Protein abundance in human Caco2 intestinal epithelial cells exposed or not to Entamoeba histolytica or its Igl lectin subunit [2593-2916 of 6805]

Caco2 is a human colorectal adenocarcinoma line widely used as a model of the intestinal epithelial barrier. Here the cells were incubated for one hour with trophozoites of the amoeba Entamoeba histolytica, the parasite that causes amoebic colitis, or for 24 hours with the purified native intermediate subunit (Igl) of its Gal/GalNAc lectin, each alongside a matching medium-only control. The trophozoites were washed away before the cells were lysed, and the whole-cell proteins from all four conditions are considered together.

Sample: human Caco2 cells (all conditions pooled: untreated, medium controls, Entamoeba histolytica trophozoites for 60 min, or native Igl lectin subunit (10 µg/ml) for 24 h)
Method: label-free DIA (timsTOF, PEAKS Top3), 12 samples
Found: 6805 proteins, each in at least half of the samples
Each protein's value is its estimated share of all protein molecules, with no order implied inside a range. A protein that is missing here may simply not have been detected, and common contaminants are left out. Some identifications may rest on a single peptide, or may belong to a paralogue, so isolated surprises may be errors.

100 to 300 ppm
AASDHPPT
AK1
ALDH1B1
ARHGAP21
ATXN2L
BRIX1
COASY
COX5A
DDX6
DGLUCY
DNAJC9
DPF2
HADH
HP1BP3
KAT7
KIF13B
LARP7
LIMCH1
LRIF1
MAN2B2
NLRX1
NOP16
PACS1
PCYT1A
PHF5A
PSMF1
RAB6A
RAD54L2
RANBP9
SIK3
SNX9
SRGAP2
STOML2
TK2
TSFM
TULP3
UBR1

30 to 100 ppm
AARSD1
ABHD14B
ACADS
ACSF3
ACSL3
ACTR8
ADD3
AFF4
AGFG2
AGL
AIDA
AKR7L
AP1S1
APC
APPL1
ARFGAP1
ARFGEF1
ARG2
ARHGEF7
ARMC6
ASAP3
ATP2B1
ATP6V1E1
ATP6V1G1
ATRX
B2M
BABAM2
BCAM
BDH2
BLOC1S3
BLOC1S5
BOLA2
BRWD1
BZW2
C3
CA13
CARS2
CASP6
CBR4
CCDC43
CCDC47
CDC123
CDK17
CDK5RAP1
CENPE
CEP152
CEP41
CEP43
CES1
CES1P1
CES2
CHEK2
CKAP2
CLASP1
CLINT1
CLMN
CNTNAP1
COPE
COX5B
CPSF2
CRBN
CSTF2
CTH
CTNNA3
CWC22
CXorf38
CYP51A1
DCK
DCUN1D1
DDI2
DDX20
DDX27
DDX28
DDX52
DDX54
DDX56
DHFR
DHX8
DKC1
DLAT
DLG3
DMXL1
DNPH1
DPYSL3
DUSP11
EARS2
EDRF1
EHBP1L1
ELOA
EMG1
EPG5
ERGIC3
ESRP2
ESYT1
ETHE1
FABP3
FAM114A2
FAM118B
FAM136A
FAM91A1
FAM98B
FANCD2
FANCM
FECH
FLII
FNDC3A
FUCA2
FYCO1
GBA1
GCC1
GET3
GFM2
GGPS1
GINS1
GNL2
GOPC
GSTCD
HECTD1
HIKESHI
HIP1
HNF1A
HPD
HS2ST1
HSPBP1
ICE1
ILKAP
IRAK4
IRGQ
ISCU
ITPA
IWS1
JMJD1C
KCTD5
KIAA0586
KLHDC4
LAMA3
LRRC1
LYN
MAN2A1
MAN2B1
MAST2
ME2
MEPCE
MET
MID1
MIDEAS
MIF4GD
MRPL28
MRPL4
MRPL50
MRPS11
MRPS22
MRPS9
MRTO4
MTA2
MTG1
MUC4
MYO1D
MYPN
NCOA5
NDE1
NFKB1
NFKB2
NFKBIE
NPM3
NUP160
OAS3
OVCA2
P4HA1
PACSIN3
PALM2AKAP2
PAN2
PAPOLA
PBRM1
PBXIP1
PDPR
PFDN6
PHF19
PLD3
PLPBP
PLXNB1
PLXNB2
PMM1
PNKP
POC5
POGZ
POLD1
POLDIP2
POLR1C
POLR2E
PPIC
PPID
PPIL4
PPP1R13B
PPP2R1B
PPP6C
PRKCD
PTPN6
PUS7L
PUSL1
PXN
PYROXD1
QRSL1
QSER1
RAB10
RAB11FIP1
RAB20
RAB43
RABGAP1
RBM14
RBM26
RBMS2
REEP6
RELCH
RFC3
RHEB
RIN1
RNASEH2C
RNF169
RNMT
RPE
RPL35A
S100A10
SCYL1
SDF4
SDSL
SEC16A
SEC24C
SEH1L
SENP3
SETD6
SGTB
SIPA1
SKIC8
SLC38A5
SMARCA1
SMARCA4
SMARCA5
SMCR8
SNX30
SORBS1
SPEG
STAM
STARD3NL
SYNE3
SYNJ1
SYNM
TACO1
TAF15
TASOR2
TBC1D17
TBCK
TBPL1
TIMM17B
TLE3
TM9SF3
TMED9
TNS1
TOM1L1
TOMM70
TRAF2
TRIM25
TRIM26
TRIM31
TRMT2A
TSTD2
TUBB2A
UBE2C
UBFD1
UBLCP1
UBQLN1
UBTF
UCHL5
UFC1
UTP25
WDR20
WDR37
WDR48
WLS
XAB2
YTHDC2
ZC2HC1A
ZC3HAV1
ZNF207
ZNF831
ZNHIT6
ZZZ3